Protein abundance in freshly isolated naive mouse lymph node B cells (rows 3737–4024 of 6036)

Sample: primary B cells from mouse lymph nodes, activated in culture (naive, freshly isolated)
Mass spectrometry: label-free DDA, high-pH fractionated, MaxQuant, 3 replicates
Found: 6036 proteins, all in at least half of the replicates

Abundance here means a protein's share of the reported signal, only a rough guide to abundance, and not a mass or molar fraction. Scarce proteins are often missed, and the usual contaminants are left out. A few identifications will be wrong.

Symbol	Description	Amount (ppm)
Pitpnm1	Membrane-associated phosphatidylinositol transfer protein 1	9.8
Setdb1	Histone-lysine N-methyltransferase SETDB1	9.8
Dnaaf10	Dynein axonemal assembly factor 10	9.8
Sgpp1	Sphingosine-1-phosphate phosphatase 1	9.8
Mrps15	Small ribosomal subunit protein uS15m	9.8
Hspa1b	Heat shock 70 kDa protein 1B	9.7
Mrpl43	Large ribosomal subunit protein mL43	9.7
Ube3c	Ubiquitin-protein ligase E3C	9.7
Mtfr1l	Mitochondrial fission regulator 1-like	9.7
Reps1	RalBP1-associated Eps domain-containing protein 1	9.7
Rabggta	Geranylgeranyl transferase type-2 subunit alpha	9.7
Rxrb	Retinoic acid receptor RXR-beta	9.7
Med16	Mediator of RNA polymerase II transcription subunit 16	9.7
Custos	Protein CUSTOS	9.7
Itsn1	Intersectin-1	9.7
Avl9	Late secretory pathway protein AVL9 homolog	9.7
Paxip1	PAX-interacting protein 1	9.7
Trim56	E3 ubiquitin-protein ligase TRIM56	9.7
Sdhd	Succinate dehydrogenase [ubiquinone] cytochrome b small subunit, mitochondrial	9.7
Nsdhl	Sterol-4-alpha-carboxylate 3-dehydrogenase, decarboxylating	9.7
Setdb2	Histone-lysine N-methyltransferase SETDB2	9.6
Yars2	Tyrosine--tRNA ligase, mitochondrial	9.6
Tk2	Thymidine kinase 2, mitochondrial	9.6
Crot	Peroxisomal carnitine O-octanoyltransferase	9.6
Thoc7	THO complex subunit 7 homolog	9.6
Fbxl8	F-box/LRR-repeat protein 8	9.6
Scaf1	Splicing factor, arginine/serine-rich 19	9.5
Cnot8	CCR4-NOT transcription complex subunit 8	9.5
Bcar3	Breast cancer anti-estrogen resistance protein 3 homolog	9.5
Mrpl40	Large ribosomal subunit protein mL40	9.5
Fam193b	Protein FAM193B	9.5
Hint2	Adenosine 5'-monophosphoramidase HINT2	9.5
Rmdn1	Regulator of microtubule dynamics protein 1	9.5
Nxt1	NTF2-related export protein 1	9.4
Cd81	CD81 antigen	9.4
Fkbp11	Peptidyl-prolyl cis-trans isomerase FKBP11	9.4
Utp3	Something about silencing protein 10	9.4
Sra1	Steroid receptor RNA activator 1	9.4
Chp1	Calcineurin B homologous protein 1	9.4
Mycbp	c-Myc-binding protein	9.4
Atp2c1	Calcium-transporting ATPase type 2C member 1	9.4
Smg9	Nonsense-mediated mRNA decay factor SMG9	9.4
Vps50	Syndetin	9.4
Cdc42se2	CDC42 small effector protein 2	9.4
Polr3a	DNA-directed RNA polymerase	9.4
Mrpl30	Large ribosomal subunit protein uL30m	9.4
Snx15	Sorting nexin-15	9.3
Crtc2	CREB-regulated transcription coactivator 2	9.3
Rubcnl	Protein associated with UVRAG as autophagy enhancer	9.3
Ranbp10	Ran-binding protein 10	9.3
Fry	Protein furry homolog	9.3
Nedd4l	E3 ubiquitin-protein ligase NEDD4-like	9.3
Ero1b	ERO1-like protein beta	9.3
Ccdc43	Coiled-coil domain-containing protein 43	9.3
Chchd4	Mitochondrial intermembrane space import and assembly protein 40	9.3
Zfyve26	Zinc finger FYVE domain-containing protein 26	9.3
Prkab1	5'-AMP-activated protein kinase subunit beta-1	9.3
Paxx	Protein PAXX	9.3
Mrpl21	Large ribosomal subunit protein bL21m	9.3
Chmp6	Charged multivesicular body protein 6	9.3
Tab1	TGF-beta-activated kinase 1 and MAP3K7-binding protein 1	9.3
Irf2bp1	Interferon regulatory factor 2-binding protein 1	9.3
Ncoa2	Nuclear receptor coactivator 2	9.2
Scnm1	Sodium channel modifier 1	9.2
Marchf5	E3 ubiquitin-protein ligase MARCHF5	9.2
Exoc6	Exocyst complex component 6	9.2
Rimoc1	RAB7A-interacting MON1-CCZ1 complex subunit 1	9.2
Git1	ARF GTPase-activating protein GIT1	9.2
Igkv6-17	Immunoglobulin kappa chain variable 6-17	9.2
Nol8	Nucleolar protein 8	9.2
Smad2	Mothers against decapentaplegic homolog 2	9.2
Usp34	Ubiquitin carboxyl-terminal hydrolase 34	9.1
Acot8	Acyl-coenzyme A thioesterase 8	9.1
Ndufaf4	NADH dehydrogenase [ubiquinone] 1 alpha subcomplex assembly factor 4	9.1
Hook3	Protein Hook homolog 3	9.1
Abcb6	ATP-binding cassette sub-family B member 6	9.1
Fxr2	RNA-binding protein FXR2	9.1
Polr1d	DNA-directed RNA polymerases I and III subunit RPAC2	9.1
Ulk3	Serine/threonine-protein kinase ULK3	9.1
Mrpl27	Large ribosomal subunit protein bL27m	9.1
Nktr	NK-tumor recognition protein	9.1
Carhsp1	Calcium-regulated heat stable protein 1	9.1
Ube2r2	Ubiquitin-conjugating enzyme E2 R2	9.1
Cep350	Centrosome-associated protein 350	9.1
Krit1	Krev interaction trapped protein 1	9.1
Ino80c	INO80 complex subunit C	9.1
Chmp3	Charged multivesicular body protein 3	9.1
Pip5k1a	Phosphatidylinositol 4-phosphate 5-kinase type-1 alpha	9.1
Slc1a5	Neutral amino acid transporter B(0)	9
Tbl2	Transducin beta-like protein 2	9
Rprd1a	Regulation of nuclear pre-mRNA domain-containing protein 1A	9
Nmd3	60S ribosomal export protein NMD3	9
Pus7l	Pseudouridylate synthase PUS7L	9
Wdr11	WD repeat-containing protein 11	9
Sin3b	Paired amphipathic helix protein Sin3b	9
Fyttd1	UAP56-interacting factor	9
Twf1	Twinfilin-1	9
Haus6	HAUS augmin-like complex, subunit 6	9
Icam1	Intercellular adhesion molecule 1	9
Rab9a	Ras-related protein Rab-9A	9
Ergic1	Endoplasmic reticulum-Golgi intermediate compartment protein 1	9
Smc2	Structural maintenance of chromosomes protein 2	9
Armc6	Armadillo repeat-containing protein 6	9
Fbxo38	F-box only protein 38	9
Phax	Phosphorylated adapter RNA export protein	9
Dennd1b	DENN domain-containing protein 1B	9
Bcas3	BCAS3 microtubule associated cell migration factor	9
Gbp5	Guanylate-binding protein 5	8.9
Eif1ad	Probable RNA-binding protein EIF1AD	8.9
Hira	Protein HIRA	8.9
Mrpl19	Large ribosomal subunit protein bL19m	8.9
Caskin2	Caskin-2	8.9
Lamtor4	Ragulator complex protein LAMTOR4	8.9
Haus5	HAUS augmin-like complex subunit 5	8.9
Haus3	HAUS augmin-like complex subunit 3	8.9
Naa35	N-alpha-acetyltransferase 35, NatC auxiliary subunit	8.9
Slmap	Sarcolemmal membrane-associated protein	8.9
Chst3	Carbohydrate sulfotransferase 3	8.9
Rad1	Cell cycle checkpoint protein RAD1	8.9
Znf787	Zinc finger protein 787	8.9
Nudcd3	NudC domain-containing protein 3	8.9
Spn	Leukosialin	8.8
Gga3	ADP-ribosylation factor-binding protein GGA3	8.8
Scrib	Protein scribble homolog	8.8
Mrpl18	Large ribosomal subunit protein uL18m	8.8
Mtm1	Myotubularin	8.8
Rbm12b2	RNA-binding protein 12B-B	8.8
Itpkb	Kinase	8.8
Ythdf1	YTH domain-containing family protein 1	8.8
Prmt3	Protein arginine N-methyltransferase 3	8.8
Dap	Death-associated protein 1	8.8
Dennd6a	Protein DENND6A	8.8
Ddx59	Probable ATP-dependent RNA helicase DDX59	8.8
Fig4	Polyphosphoinositide phosphatase	8.8
Pus10	tRNA pseudouridine synthase Pus10	8.8
Fcsk	L-fucose kinase	8.8
Csnk1d	Casein kinase I isoform delta	8.7
Ctu1	Cytoplasmic tRNA 2-thiolation protein 1	8.7
Ogg1	N-glycosylase/DNA lyase	8.7
Sptlc1	Serine palmitoyltransferase 1	8.7
Ipo11	Importin-11	8.7
Hmgn3	High mobility group nucleosome-binding domain-containing protein 3	8.7
Tbck	TBC domain-containing protein kinase-like protein	8.7
Taf7	Transcription initiation factor TFIID subunit 7	8.7
Polr1g	DNA-directed RNA polymerase I subunit RPA34	8.7
Slamf6	SLAM family member 6	8.7
Mpc1	Mitochondrial pyruvate carrier 1	8.7
Serinc3	Serine incorporator 3	8.7
Clptm1l	Lipid scramblase CLPTM1L	8.6
Stn1	CST complex subunit STN1	8.6
Ighv1-72/Ighv1-62-3	Ig heavy chain V region 1-72	8.6
Rsrc2	Arginine/serine-rich coiled-coil protein 2	8.6
Pex11b	Peroxisomal membrane protein 11B	8.6
Hic2	Hypermethylated in cancer 2 protein	8.6
Creld2	Protein disulfide isomerase Creld2	8.6
Poc1b	POC1 centriolar protein homolog B	8.6
Hspbap1	HSPB1-associated protein 1	8.6
Poll	DNA polymerase lambda	8.6
Hscb	Iron-sulfur cluster co-chaperone protein HscB	8.6
Med24	Mediator of RNA polymerase II transcription subunit 24	8.5
Rab24	Ras-related protein Rab-24	8.5
Q8VE95	UPF0598 protein C8orf82 homolog	8.5
Mcl1	Induced myeloid leukemia cell differentiation protein Mcl-1 homolog	8.5
Ncoa6	Nuclear receptor coactivator 6	8.5
Tnip2	TNFAIP3-interacting protein 2	8.5
Raf1	RAF proto-oncogene serine/threonine-protein kinase	8.5
Cbx8	Chromobox protein homolog 8	8.5
Dop1b	Protein DOP1B	8.5
Ipo8	Importin-8	8.5
Dhx35	Probable ATP-dependent RNA helicase DHX35	8.5
Pan3	PAN2-PAN3 deadenylation complex subunit Pan3	8.5
Wdr59	GATOR2 complex protein WDR59	8.5
Comp	Cartilage oligomeric matrix protein	8.5
Map3k3	Mitogen-activated protein kinase kinase kinase 3	8.5
Scyl3	Protein-associating with the carboxyl-terminal domain of ezrin	8.5
Gbp7	Guanylate-binding protein 7	8.4
Kiaa2013	Uncharacterized protein KIAA2013	8.4
Dynlrb1	Dynein light chain roadblock-type 1	8.4
Med20	Mediator of RNA polymerase II transcription subunit 20	8.4
Trim23	E3 ubiquitin-protein ligase TRIM23	8.4
Scrn3	Secernin-3	8.4
Nemp1	Nuclear envelope integral membrane protein 1	8.4
Trnau1ap	tRNA selenocysteine 1-associated protein 1	8.4
Rpp38	Ribonuclease P protein subunit p38	8.3
Stambpl1	AMSH-like protease	8.3
Taf5l	TAF5-like RNA polymerase II p300/CBP-associated factor-associated factor 65 kDa subunit 5L	8.3
Mrpl32	Large ribosomal subunit protein bL32m	8.3
Prkag2	5'-AMP-activated protein kinase subunit gamma-2	8.3
Ccdc51	Mitochondrial potassium channel	8.3
Fbxo7	F-box only protein 7	8.3
Fubp3	Far upstream element (FUSE) binding protein 3	8.3
Riok1	Serine/threonine-protein kinase RIO1	8.3
Clybl	Citramalyl-CoA lyase, mitochondrial	8.3
Pias1	E3 SUMO-protein ligase PIAS1	8.2
Kctd14	Potassium channel tetramerisation domain containing 14	8.2
Commd9	COMM domain-containing protein 9	8.2
Asah1	Acid ceramidase	8.2
Taf6l	TAF6-like RNA polymerase II p300/CBP-associated factor-associated factor 65 kDa subunit 6L	8.2
Cetn3	Centrin-3	8.2
Tmem30a	Cell cycle control protein 50A	8.2
Exoc5	Exocyst complex component 5	8.2
Cog1	Conserved oligomeric Golgi complex subunit 1	8.2
Sp4	Transcription factor Sp4	8.2
Tmem160	Transmembrane protein 160	8.2
Baz2a	Bromodomain adjacent to zinc finger domain protein 2A	8.2
Exoc1	Exocyst complex component 1	8.2
Akap10	A-kinase anchor protein 10, mitochondrial	8.1
Msh3	DNA mismatch repair protein Msh3	8.1
Fcgrt	IgG receptor FcRn large subunit p51	8.1
Rab33b	Ras-related protein Rab-33B	8.1
Dhx57	Putative ATP-dependent RNA helicase DHX57	8.1
Tubb2b	Tubulin beta-2B chain	8.1
Tgfbr2	TGF-beta receptor type-2	8.1
Znf865	Zinc finger protein 865	8.1
Acd	Adrenocortical dysplasia protein	8.1
Med27	Mediator of RNA polymerase II transcription subunit 27	8.1
Smug1	Single-strand selective monofunctional uracil DNA glycosylase	8.1
Khdc4	KH homology domain-containing protein 4	8.1
Cic	Protein capicua homolog	8.1
Vrk2	Serine/threonine-protein kinase VRK2	8
Mtmr9	Myotubularin-related protein 9	8
Slirp	SRA stem-loop-interacting RNA-binding protein, mitochondrial	8
P04940	Ig kappa chain V-VI region NQ2-17.4.1	8
Emc4	ER membrane protein complex subunit 4	8
Yif1b	Protein YIF1B	8
Zfand6	AN1-type zinc finger protein 6	8
Mff	Mitochondrial fission factor	8
Setd3	Actin-histidine N-methyltransferase	8
Mmgt1	ER membrane protein complex subunit 5	7.9
Mfge8	Lactadherin	7.9
Amacr	Alpha-methylacyl-CoA racemase	7.9
Tbc1d8b	TBC1 domain family member 8B	7.9
Qtrt1	Queuine tRNA-ribosyltransferase catalytic subunit 1	7.9
Hps6	BLOC-2 complex member HPS6	7.9
Polr1b	DNA-directed RNA polymerase I subunit RPA2	7.9
Cog5	Conserved oligomeric Golgi complex subunit 5	7.9
Nbn	Nibrin	7.9
Poldip2	Polymerase delta-interacting protein 2	7.9
Ppp4r3b	Serine/threonine-protein phosphatase 4 regulatory subunit 3B	7.9
Tecpr1	Tectonin beta-propeller repeat-containing protein 1	7.8
Slc25a24	Mitochondrial adenyl nucleotide antiporter SLC25A24	7.8
Lrrk1	Leucine-rich repeat serine/threonine-protein kinase 1	7.8
Vamp4	Vesicle-associated membrane protein 4	7.8
Tec	Tyrosine-protein kinase Tec	7.8
Ascc3	Activating signal cointegrator 1 complex subunit 3	7.8
Golga4	Golgin subfamily A member 4	7.8
Ube2h	Ubiquitin-conjugating enzyme E2 H	7.8
Pdcd2	Programmed cell death protein 2	7.8
Cep57	Centrosomal protein of 57 kDa	7.8
Faah	Fatty-acid amide hydrolase 1	7.8
Lin7c	Protein lin-7 homolog C	7.7
Ears2	Nondiscriminating glutamyl-tRNA synthetase EARS2, mitochondrial	7.7
Setd6	N-lysine methyltransferase SETD6	7.7
Selenbp1/Selenbp2	Methanethiol oxidase	7.7
Rfxap	Regulatory factor X-associated protein	7.7
Ess2	Splicing factor ESS-2 homolog	7.7
Igf2	Insulin-like growth factor 2	7.7
Nsa2	Ribosome biogenesis protein NSA2 homolog	7.7
Vma21	Vacuolar ATPase assembly integral membrane protein Vma21	7.7
Gsto1	Glutathione S-transferase omega-1	7.7
Dcaf5	DDB1- and CUL4-associated factor 5	7.7
Mtnd5	NADH-ubiquinone oxidoreductase chain 5	7.7
Comt	Catechol O-methyltransferase	7.7
Atp1b1	Sodium/potassium-transporting ATPase subunit beta-1	7.7
Itgb1bp1	Integrin beta-1-binding protein 1	7.7
Myo1f	Unconventional myosin-If	7.7
Relb	Transcription factor RelB	7.6
Impdh1	Inosine-5'-monophosphate dehydrogenase 1	7.6
Rsrc1	Serine/Arginine-related protein 53	7.6
Man2b1	Lysosomal alpha-mannosidase	7.6
Lsg1	Large subunit GTPase 1 homolog	7.6
Gtf2h4	General transcription factor IIH subunit 4	7.6
Ankrd10	Ankyrin repeat domain-containing protein 10	7.6
Bcs1l	Mitochondrial chaperone BCS1	7.6
Spi1	Transcription factor PU.1	7.6
Rnf169	E3 ubiquitin-protein ligase RNF169	7.6
Dpp8	Dipeptidyl peptidase 8	7.6
Cert1	Ceramide transfer protein	7.6
Q9CQ90	Uncharacterized protein C9orf85 homolog	7.5
Mrpl3	Large ribosomal subunit protein uL3m	7.5
Btf3l4	Transcription factor BTF3 homolog 4	7.5
St6gal1	Beta-galactoside alpha-2,6-sialyltransferase 1	7.5
Get4	Golgi to ER traffic protein 4 homolog	7.5
Ighv1-18	Immunoglobulin heavy variable V1-18	7.5
Ndufv3	NADH dehydrogenase [ubiquinone] flavoprotein 3, mitochondrial	7.5
Mrps6	Small ribosomal subunit protein bS6m	7.5
Atf1	Cyclic AMP-dependent transcription factor ATF-1	7.5
Cluh	Clustered mitochondria protein homolog	7.5